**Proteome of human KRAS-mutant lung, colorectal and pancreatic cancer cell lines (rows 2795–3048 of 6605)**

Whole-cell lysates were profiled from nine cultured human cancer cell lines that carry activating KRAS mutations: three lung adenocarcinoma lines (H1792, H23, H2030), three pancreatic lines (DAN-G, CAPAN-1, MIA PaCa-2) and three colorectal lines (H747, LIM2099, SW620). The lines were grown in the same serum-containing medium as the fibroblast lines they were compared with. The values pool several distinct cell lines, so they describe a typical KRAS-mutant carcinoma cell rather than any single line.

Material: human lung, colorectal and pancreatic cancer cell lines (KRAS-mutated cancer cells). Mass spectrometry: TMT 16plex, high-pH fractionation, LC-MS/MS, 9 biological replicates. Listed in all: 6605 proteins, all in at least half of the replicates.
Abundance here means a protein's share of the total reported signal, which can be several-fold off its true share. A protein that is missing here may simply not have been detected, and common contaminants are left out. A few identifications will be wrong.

| rank | symbol | accession | name | share (ppm) |
| --- | --- | --- | --- | --- |
| 2795 | MAP7D1 | Q3KQU3 | MAP7 domain-containing protein 1 | 82 |
| 2796 | AIDA | Q96BJ3 | Axin interactor, dorsalization-associated protein | 82 |
| 2797 | RMC1 | Q96DM3 | Regulator of MON1-CCZ1 complex | 82 |
| 2798 | CARMIL1 | Q5VZK9 | F-actin-uncapping protein LRRC16A | 82 |
| 2799 | LAMTOR1 | Q6IAA8 | Ragulator complex protein LAMTOR1 | 82 |
| 2800 | POLR1D | P0DPB6 | DNA-directed RNA polymerases I and III subunit RPAC2 | 82 |
| 2801 | GTF2H1 | P32780 | General transcription factor IIH subunit 1 | 82 |
| 2802 | NDUFA13 | Q9P0J0 | NADH dehydrogenase [ubiquinone] 1 alpha subcomplex subunit 13 | 82 |
| 2803 | CHD1L | Q86WJ1 | Chromodomain-helicase-DNA-binding protein 1-like | 82 |
| 2804 | AKAP8 | O43823 | A-kinase anchor protein 8 | 82 |
| 2805 | CYP51A1 | Q16850 | Lanosterol 14-alpha demethylase | 82 |
| 2806 | SMC5 | Q8IY18 | Structural maintenance of chromosomes protein 5 | 82 |
| 2807 | COMMD1 | Q8N668 | COMM domain-containing protein 1 | 81 |
| 2808 | RBM47 | A0AV96 | RNA-binding protein 47 | 81 |
| 2809 | CLPTM1L | Q96KA5 | Lipid scramblase CLPTM1L | 81 |
| 2810 | SCFD2 | Q8WU76 | Sec1 family domain-containing protein 2 | 81 |
| 2811 | EIF2B4 | Q9UI10 | Translation initiation factor eIF2B subunit delta | 81 |
| 2812 | DDX49 | Q9Y6V7 | Probable ATP-dependent RNA helicase DDX49 | 81 |
| 2813 | LIPA | P38571 | Lysosomal acid lipase/cholesteryl ester hydrolase | 81 |
| 2814 | CDCA8 | Q53HL2 | Borealin | 81 |
| 2815 | CXADR | P78310 | Coxsackievirus and adenovirus receptor | 81 |
| 2816 | UFC1 | Q9Y3C8 | Ubiquitin-fold modifier-conjugating enzyme 1 | 81 |
| 2817 | CBR3 | O75828 | Carbonyl reductase [NADPH] 3 | 81 |
| 2818 | SLC27A2 | O14975 | Long-chain fatty acid transport protein 2 | 81 |
| 2819 | WASF2 | Q9Y6W5 | Actin-binding protein WASF2 | 81 |
| 2820 | ITPR2 | Q14571 | Inositol 1,4,5-trisphosphate-gated calcium channel ITPR2 | 81 |
| 2821 | RDH11 | Q8TC12 | Retinol dehydrogenase 11 | 81 |
| 2822 | KAT7 | O95251 | Histone acetyltransferase KAT7 | 80 |
| 2823 | ITGB5 | P18084 | Integrin beta-5 | 80 |
| 2824 | ECSIT | Q9BQ95 | Evolutionarily conserved signaling intermediate in Toll pathway, mitochondrial | 80 |
| 2825 | CRYBG1 | Q9Y4K1 | Beta/gamma crystallin domain-containing protein 1 | 80 |
| 2826 | RNASET2 | O00584 | Ribonuclease T2 | 80 |
| 2827 | ANKRD28 | O15084 | Serine/threonine-protein phosphatase 6 regulatory ankyrin repeat subunit A | 80 |
| 2828 | COQ9 | O75208 | Ubiquinone biosynthesis protein COQ9, mitochondrial | 80 |
| 2829 | KIF20B | Q96Q89 | Kinesin-like protein KIF20B | 80 |
| 2830 | NFRKB | Q6P4R8 | Nuclear factor related to kappa-B-binding protein | 80 |
| 2831 | AAGAB | Q6PD74 | Alpha- and gamma-adaptin-binding protein p34 | 80 |
| 2832 | PAWR | Q96IZ0 | PRKC apoptosis WT1 regulator protein | 80 |
| 2833 | GTF3C2 | Q8WUA4 | General transcription factor 3C polypeptide 2 | 80 |
| 2834 | PPM1A | P35813 | Protein phosphatase 1A | 80 |
| 2835 | MRI1 | Q9BV20 | Methylthioribose-1-phosphate isomerase | 80 |
| 2836 | GPHN | Q9NQX3 | Gephyrin | 80 |
| 2837 | MED23 | Q9ULK4 | Mediator of RNA polymerase II transcription subunit 23 | 80 |
| 2838 | ILVBL | A1L0T0 | 2-hydroxyacyl-CoA lyase 2 | 80 |
| 2839 | TOMM22 | Q9NS69 | Mitochondrial import receptor subunit TOM22 homolog | 80 |
| 2840 | PRKAG1 | P54619 | 5'-AMP-activated protein kinase subunit gamma-1 | 80 |
| 2841 | NIPSNAP2 | O75323 | Protein NipSnap homolog 2 | 80 |
| 2842 | OTUD4 | Q01804 | OTU domain-containing protein 4 | 80 |
| 2843 | RANBP3 | Q9H6Z4 | Ran-binding protein 3 | 80 |
| 2844 | XPO4 | Q9C0E2 | Exportin-4 | 80 |
| 2845 | WDR82 | Q6UXN9 | WD repeat-containing protein 82 | 80 |
| 2846 | EHMT1 | Q9H9B1 | Histone-lysine N-methyltransferase EHMT1 | 79 |
| 2847 | INTS12 | Q96CB8 | Integrator complex subunit 12 | 79 |
| 2848 | TP53 | P04637 | Cellular tumor antigen p53 | 79 |
| 2849 | RAB32 | Q13637 | Ras-related protein Rab-32 | 79 |
| 2850 | DDX31 | Q9H8H2 | ATP-dependent DNA helicase DDX31 | 79 |
| 2851 | GFM2 | Q969S9 | Ribosome-releasing factor 2, mitochondrial | 79 |
| 2852 | PATL1 | Q86TB9 | Protein PAT1 homolog 1 | 79 |
| 2853 | LUC7L | Q9NQ29 | Putative RNA-binding protein Luc7-like 1 | 79 |
| 2854 | OPLAH | O14841 | 5-oxoprolinase | 79 |
| 2855 | SNX3 | O60493 | Sorting nexin-3 | 79 |
| 2856 | FAM114A2 | Q9NRY5 | Protein FAM114A2 | 79 |
| 2857 | WDR75 | Q8IWA0 | WD repeat-containing protein 75 | 79 |
| 2858 | NSA2 | O95478 | Ribosome biogenesis protein NSA2 homolog | 79 |
| 2859 | AP3S1 | Q92572 | AP-3 complex subunit sigma-1 | 79 |
| 2860 | STX6 | O43752 | Syntaxin-6 | 79 |
| 2861 | LRCH3 | Q96II8 | DISP complex protein LRCH3 | 79 |
| 2862 | UBR2 | Q8IWV8 | E3 ubiquitin-protein ligase UBR2 | 79 |
| 2863 | CDC42BPA | Q5VT25 | Serine/threonine-protein kinase MRCK alpha | 79 |
| 2864 | SH3PXD2B | A1X283 | SH3 and PX domain-containing protein 2B | 79 |
| 2865 | C12orf57 | Q99622 | Protein C10 | 79 |
| 2866 | USP48 | Q86UV5 | Ubiquitin carboxyl-terminal hydrolase 48 | 79 |
| 2867 | PEA15 | Q15121 | Astrocytic phosphoprotein PEA-15 | 79 |
| 2868 | PHF6 | Q8IWS0 | PHD finger protein 6 | 79 |
| 2869 | DCK | P27707 | Deoxycytidine kinase | 79 |
| 2870 | APOBEC3B | Q9UH17 | DNA dC->dU-editing enzyme APOBEC-3B | 79 |
| 2871 | ELP2 | Q6IA86 | Elongator complex protein 2 | 79 |
| 2872 | POLR1F | Q3B726 | DNA-directed RNA polymerase I subunit RPA43 | 79 |
| 2873 | ANO6 | Q4KMQ2 | Anoctamin-6 | 79 |
| 2874 | BUD23 | O43709 | 18S rRNA (guanine-N(7))-methyltransferase | 78 |
| 2875 | ARHGEF11 | O15085 | Rho guanine nucleotide exchange factor 11 | 78 |
| 2876 | DCXR | Q7Z4W1 | L-xylulose reductase | 78 |
| 2877 | OS9 | Q13438 | Protein OS-9 | 78 |
| 2878 | NDUFB11 | Q9NX14 | NADH dehydrogenase [ubiquinone] 1 beta subcomplex subunit 11, mitochondrial | 78 |
| 2879 | CDK9 | P50750 | Cyclin-dependent kinase 9 | 78 |
| 2880 | SP100 | P23497 | Nuclear autoantigen Sp-100 | 78 |
| 2881 | ASS1 | P00966 | Argininosuccinate synthase | 78 |
| 2882 | ERAL1 | O75616 | GTPase Era, mitochondrial | 78 |
| 2883 | QRICH1 | Q2TAL8 | Transcriptional regulator QRICH1 | 78 |
| 2884 | FNBP1L | Q5T0N5 | Formin-binding protein 1-like | 78 |
| 2885 | CHMP5 | Q9NZZ3 | Charged multivesicular body protein 5 | 78 |
| 2886 | PTBP3 | O95758 | Polypyrimidine tract-binding protein 3 | 78 |
| 2887 | LSM2 | Q9Y333 | U6 snRNA-associated Sm-like protein LSm2 | 78 |
| 2888 | HINT2 | Q9BX68 | Adenosine 5'-monophosphoramidase HINT2 | 78 |
| 2889 | VAMP7 | P51809 | Vesicle-associated membrane protein 7 | 78 |
| 2890 | UQCRQ | O14949 | Cytochrome b-c1 complex subunit 8 | 78 |
| 2891 | GPATCH8 | Q9UKJ3 | G patch domain-containing protein 8 | 78 |
| 2892 | LTV1 | Q96GA3 | Protein LTV1 homolog | 78 |
| 2893 | CCZ1B | P86790 | Vacuolar fusion protein CCZ1 homolog B | 78 |
| 2894 | DPY30 | Q9C005 | Protein dpy-30 homolog | 78 |
| 2895 | GALE | Q14376 | UDP-glucose 4-epimerase | 78 |
| 2896 | JMJD6 | Q6NYC1 | Bifunctional arginine demethylase and lysyl-hydroxylase JMJD6 | 78 |
| 2897 | NSMCE3 | Q96MG7 | Non-structural maintenance of chromosomes element 3 homolog | 78 |
| 2898 | ACBD5 | Q5T8D3 | Acyl-CoA-binding domain-containing protein 5 | 78 |
| 2899 | ADAM9 | Q13443 | Disintegrin and metalloproteinase domain-containing protein 9 | 78 |
| 2900 | DDX19A | Q9NUU7 | ATP-dependent RNA helicase DDX19A | 77 |
| 2901 | COMMD8 | Q9NX08 | COMM domain-containing protein 8 | 77 |
| 2902 | MRPS5 | P82675 | Small ribosomal subunit protein uS5m | 77 |
| 2903 | TRMT1L | Q7Z2T5 | tRNA (guanine(27)-N(2))-dimethyltransferase | 77 |
| 2904 | HMGN2 | P05204 | Non-histone chromosomal protein HMG-17 | 77 |
| 2905 | NOP9 | Q86U38 | Nucleolar protein 9 | 77 |
| 2906 | SMARCB1 | Q12824 | SWI/SNF-related matrix-associated actin-dependent regulator of chromatin subfamily B member 1 | 77 |
| 2907 | DIP2B | Q9P265 | Disco-interacting protein 2 homolog B | 77 |
| 2908 | PHC2 | Q8IXK0 | Polyhomeotic-like protein 2 | 77 |
| 2909 | ABI1 | Q8IZP0 | Abl interactor 1 | 77 |
| 2910 | TRIR | Q9BQ61 | Telomerase RNA component interacting RNase | 77 |
| 2911 | AP2S1 | P53680 | AP-2 complex subunit sigma | 77 |
| 2912 | RINT1 | Q6NUQ1 | RAD50-interacting protein 1 | 77 |
| 2913 | MED29 | Q9NX70 | Mediator of RNA polymerase II transcription subunit 29 | 77 |
| 2914 | SETD7 | Q8WTS6 | Histone-lysine N-methyltransferase SETD7 | 77 |
| 2915 | SLC25A22 | Q9H936 | Mitochondrial glutamate carrier 1 | 77 |
| 2916 | ABHD11 | Q8NFV4 | sn-1-specific diacylglycerol lipase ABHD11 | 77 |
| 2917 | TMED4 | Q7Z7H5 | Transmembrane emp24 domain-containing protein 4 | 77 |
| 2918 | WFS1 | O76024 | Wolframin | 77 |
| 2919 | C11orf54 | Q9H0W9 | Ester hydrolase C11orf54 | 77 |
| 2920 | KIN | O60870 | DNA/RNA-binding protein KIN17 | 77 |
| 2921 | EFL1 | Q7Z2Z2 | Elongation factor-like GTPase 1 | 77 |
| 2922 | FIBP | O43427 | Acidic fibroblast growth factor intracellular-binding protein | 77 |
| 2923 | ANKRD17 | O75179 | Ankyrin repeat domain-containing protein 17 | 77 |
| 2924 | ATL2 | Q8NHH9 | Atlastin-2 | 77 |
| 2925 | PKN1 | Q16512 | Serine/threonine-protein kinase N1 | 77 |
| 2926 | THNSL1 | Q8IYQ7 | Threonine synthase-like 1 | 77 |
| 2927 | PABPN1 | Q86U42 | Polyadenylate-binding protein 2 | 77 |
| 2928 | NPEPL1 | Q8NDH3 | Probable aminopeptidase NPEPL1 | 76 |
| 2929 | TERF2IP | Q9NYB0 | Telomeric repeat-binding factor 2-interacting protein 1 | 76 |
| 2930 | PGAM1 | P18669 | Phosphoglycerate mutase 1 | 76 |
| 2931 | SSU72 | Q9NP77 | RNA polymerase II subunit A C-terminal domain phosphatase SSU72 | 76 |
| 2932 | EEFSEC | P57772 | Selenocysteine-specific elongation factor | 76 |
| 2933 | NT5DC2 | Q9H857 | 5'-nucleotidase domain-containing protein 2 | 76 |
| 2934 | NDRG2 | Q9UN36 | Protein NDRG2 | 76 |
| 2935 | MRPS28 | Q9Y2Q9 | Small ribosomal subunit protein bS1m | 76 |
| 2936 | FN3KRP | Q9HA64 | Ketosamine-3-kinase | 76 |
| 2937 | GDAP1 | Q8TB36 | Ganglioside-induced differentiation-associated protein 1 | 76 |
| 2938 | AHCYL2 | Q96HN2 | Adenosylhomocysteinase 3 | 76 |
| 2939 | STXBP1 | P61764 | Syntaxin-binding protein 1 | 76 |
| 2940 | PPP1R2 | P41236 | Protein phosphatase inhibitor 2 | 76 |
| 2941 | UBL4A | P11441 | Ubiquitin-like protein 4A | 76 |
| 2942 | ILKAP | Q9H0C8 | Integrin-linked kinase-associated serine/threonine phosphatase 2C | 76 |
| 2943 | MGST1 | P10620 | Microsomal glutathione S-transferase 1 | 76 |
| 2944 | CNNM3 | Q8NE01 | Metal transporter CNNM3 | 76 |
| 2945 | RPUSD2 | Q8IZ73 | Pseudouridylate synthase RPUSD2 | 76 |
| 2946 | RAD23A | P54725 | UV excision repair protein RAD23 homolog A | 76 |
| 2947 | BECN1 | Q14457 | Beclin-1 | 76 |
| 2948 | MT-ATP6 | P00846 | ATP synthase F(0) complex subunit a | 76 |
| 2949 | HMGCL | P35914 | Hydroxymethylglutaryl-CoA lyase, mitochondrial | 76 |
| 2950 | POLR3A | O14802 | DNA-directed RNA polymerase III subunit RPC1 | 76 |
| 2951 | FAM91A1 | Q658Y4 | Protein FAM91A1 | 75 |
| 2952 | DPH5 | Q9H2P9 | Diphthine methyl ester synthase | 75 |
| 2953 | ZNF706 | Q9Y5V0 | Zinc finger protein 706 | 75 |
| 2954 | TIAL1 | Q01085 | Nucleolysin TIAR | 75 |
| 2955 | EMC8 | O43402 | ER membrane protein complex subunit 8 | 75 |
| 2956 | NT5DC3 | Q86UY8 | 5'-nucleotidase domain-containing protein 3 | 75 |
| 2957 | CNOT10 | Q9H9A5 | CCR4-NOT transcription complex subunit 10 | 75 |
| 2958 | LZTFL1 | Q9NQ48 | Leucine zipper transcription factor-like protein 1 | 75 |
| 2959 | COX19 | Q49B96 | Cytochrome c oxidase assembly protein COX19 | 75 |
| 2960 | NBN | O60934 | Nibrin | 75 |
| 2961 | MRPS7 | Q9Y2R9 | Small ribosomal subunit protein uS7m | 75 |
| 2962 | SNX4 | O95219 | Sorting nexin-4 | 75 |
| 2963 | SMARCA1 | P28370 | SWI/SNF-related matrix-associated actin-dependent regulator of chromatin subfamily A member 1 | 75 |
| 2964 | PWP1 | Q13610 | Periodic tryptophan protein 1 homolog | 75 |
| 2965 | PSMF1 | Q92530 | Proteasome inhibitor PI31 subunit | 75 |
| 2966 | PITPNA | Q00169 | Phosphatidylinositol transfer protein alpha isoform | 75 |
| 2967 | IAH1 | Q2TAA2 | Isoamyl acetate-hydrolyzing esterase 1 homolog | 74 |
| 2968 | LAMTOR5 | O43504 | Ragulator complex protein LAMTOR5 | 74 |
| 2969 | CDK12 | Q9NYV4 | Cyclin-dependent kinase 12 | 74 |
| 2970 | PRPF38A | Q8NAV1 | Pre-mRNA-splicing factor 38A | 74 |
| 2971 | DIABLO | Q9NR28 | Diablo IAP-binding mitochondrial protein | 74 |
| 2972 | PPP4R3B | Q5MIZ7 | Serine/threonine-protein phosphatase 4 regulatory subunit 3B | 74 |
| 2973 | CD59 | P13987 | CD59 glycoprotein | 74 |
| 2974 | LAMP1 | P11279 | Lysosome-associated membrane glycoprotein 1 | 74 |
| 2975 | CHID1 | Q9BWS9 | Chitinase domain-containing protein 1 | 74 |
| 2976 | COMMD9 | Q9P000 | COMM domain-containing protein 9 | 74 |
| 2977 | CWC27 | Q6UX04 | Spliceosome-associated protein CWC27 homolog | 74 |
| 2978 | MRPL58 | Q14197 | Large ribosomal subunit protein mL62 | 74 |
| 2979 | BAG1 | Q99933 | BAG family molecular chaperone regulator 1 | 74 |
| 2980 | RRAS2 | P62070 | Ras-related protein R-Ras2 | 74 |
| 2981 | SMPD4 | Q9NXE4 | Sphingomyelin phosphodiesterase 4 | 74 |
| 2982 | FADD | Q13158 | FAS-associated death domain protein | 74 |
| 2983 | MRPS17 | Q9Y2R5 | Small ribosomal subunit protein uS17m | 74 |
| 2984 | KIF21A | Q7Z4S6 | Kinesin-like protein KIF21A | 74 |
| 2985 | MINPP1 | Q9UNW1 | Multiple inositol polyphosphate phosphatase 1 | 74 |
| 2986 | URB2 | Q14146 | Unhealthy ribosome biogenesis protein 2 homolog | 74 |
| 2987 | COX7A2 | P14406 | Cytochrome c oxidase subunit 7A2, mitochondrial | 74 |
| 2988 | SCAF11 | Q99590 | Protein SCAF11 | 74 |
| 2989 | RAB8A | P61006 | Ras-related protein Rab-8A | 74 |
| 2990 | TBC1D9B | Q66K14 | TBC1 domain family member 9B | 74 |
| 2991 | HAUS6 | Q7Z4H7 | HAUS augmin-like complex subunit 6 | 73 |
| 2992 | MAP4K4 | O95819 | Mitogen-activated protein kinase kinase kinase kinase 4 | 73 |
| 2993 | MSTO1 | Q9BUK6 | Protein misato homolog 1 | 73 |
| 2994 | GAR1 | Q9NY12 | H/ACA ribonucleoprotein complex subunit 1 | 73 |
| 2995 | PITPNC1 | Q9UKF7 | Cytoplasmic phosphatidylinositol transfer protein 1 | 73 |
| 2996 | SMN1 | Q16637 | Survival motor neuron protein | 73 |
| 2997 | RIPOR1 | Q6ZS17 | Rho family-interacting cell polarization regulator 1 | 73 |
| 2998 | GPD1L | Q8N335 | Glycerol-3-phosphate dehydrogenase 1-like protein | 73 |
| 2999 | ABHD12 | Q8N2K0 | Lysophosphatidylserine lipase ABHD12 | 73 |
| 3000 | NCOR2 | Q9Y618 | Nuclear receptor corepressor 2 | 73 |
| 3001 | CTTNBP2NL | Q9P2B4 | CTTNBP2 N-terminal-like protein | 73 |
| 3002 | LRRC57 | Q8N9N7 | Leucine-rich repeat-containing protein 57 | 73 |
| 3003 | PDIA3 | P30101 | Protein disulfide-isomerase A3 | 73 |
| 3004 | RABGGTB | P53611 | Geranylgeranyl transferase type-2 subunit beta | 73 |
| 3005 | FARS2 | O95363 | Phenylalanine--tRNA ligase, mitochondrial | 73 |
| 3006 | TJP1 | Q07157 | Tight junction protein 1 | 73 |
| 3007 | REEP6 | Q96HR9 | Receptor expression-enhancing protein 6 | 73 |
| 3008 | PNKP | Q96T60 | Bifunctional polynucleotide phosphatase/kinase | 73 |
| 3009 | RRP36 | Q96EU6 | Ribosomal RNA processing protein 36 homolog | 73 |
| 3010 | WDR26 | Q9H7D7 | WD repeat-containing protein 26 | 73 |
| 3011 | SF3A2 | Q15428 | Splicing factor 3A subunit 2 | 73 |
| 3012 | CDK7 | P50613 | Cyclin-dependent kinase 7 | 72 |
| 3013 | SELENOF | O60613 | Selenoprotein F | 72 |
| 3014 | MARCKS | P29966 | Myristoylated alanine-rich C-kinase substrate | 72 |
| 3015 | FAHD1 | Q6P587 | Oxaloacetate tautomerase FAHD1, mitochondrial | 72 |
| 3016 | C19orf53 | Q9UNZ5 | Leydig cell tumor 10 kDa protein homolog | 72 |
| 3017 | LSM1 | O15116 | U6 snRNA-associated Sm-like protein LSm1 | 72 |
| 3018 | NUBP1 | P53384 | Cytosolic Fe-S cluster assembly factor NUBP1 | 72 |
| 3019 | MEPCE | Q7L2J0 | 7SK snRNA methylphosphate capping enzyme | 72 |
| 3020 | AURKA | O14965 | Aurora kinase A | 72 |
| 3021 | BCL10 | O95999 | B-cell lymphoma/leukemia 10 | 72 |
| 3022 | SURF6 | O75683 | Surfeit locus protein 6 | 72 |
| 3023 | RCOR1 | Q9UKL0 | REST corepressor 1 | 72 |
| 3024 | MRPL17 | Q9NRX2 | Large ribosomal subunit protein bL17m | 72 |
| 3025 | IRAK1 | P51617 | Interleukin-1 receptor-associated kinase 1 | 72 |
| 3026 | ACAP2 | Q15057 | Arf-GAP with coiled-coil, ANK repeat and PH domain-containing protein 2 | 72 |
| 3027 | ZNF185 | O15231 | Zinc finger protein 185 | 72 |
| 3028 | SNAPIN | O95295 | SNARE-associated protein Snapin | 72 |
| 3029 | GUF1 | Q8N442 | Translation factor GUF1, mitochondrial | 72 |
| 3030 | MT-CO1 | P00395 | Cytochrome c oxidase subunit 1 | 72 |
| 3031 | VPS39 | Q96JC1 | Vam6/Vps39-like protein | 72 |
| 3032 | SUMF2 | Q8NBJ7 | Inactive C-alpha-formylglycine-generating enzyme 2 | 72 |
| 3033 | TAP1 | Q03518 | Antigen peptide transporter 1 | 72 |
| 3034 | PSD3 | Q9NYI0 | PH and SEC7 domain-containing protein 3 | 72 |
| 3035 | MRPL22 | Q9NWU5 | Large ribosomal subunit protein uL22m | 71 |
| 3036 | AP3M1 | Q9Y2T2 | AP-3 complex subunit mu-1 | 71 |
| 3037 | BABAM2 | Q9NXR7 | BRISC and BRCA1-A complex member 2 | 71 |
| 3038 | GYG1 | P46976 | Glycogenin-1 | 71 |
| 3039 | FTSJ1 | Q9UET6 | tRNA (cytidine(32)/guanosine(34)-2'-O)-methyltransferase | 71 |
| 3040 | SLX9 | Q9NSI2 | Ribosome biogenesis protein SLX9 homolog | 71 |
| 3041 | GLRX5 | Q86SX6 | Glutaredoxin-related protein 5, mitochondrial | 71 |
| 3042 | CZIB | Q9NWV4 | CXXC motif containing zinc binding protein | 71 |
| 3043 | RAB3D | O95716 | Ras-related protein Rab-3D | 71 |
| 3044 | PPHLN1 | Q8NEY8 | Periphilin-1 | 71 |
| 3045 | SNRPC | P09234 | U1 small nuclear ribonucleoprotein C | 71 |
| 3046 | PDZD11 | Q5EBL8 | PDZ domain-containing protein 11 | 71 |
| 3047 | HSDL1 | Q3SXM5 | Inactive hydroxysteroid dehydrogenase-like protein 1 | 71 |
| 3048 | NARS2 | Q96I59 | Asparaginyl-tRNA synthetase | 71 |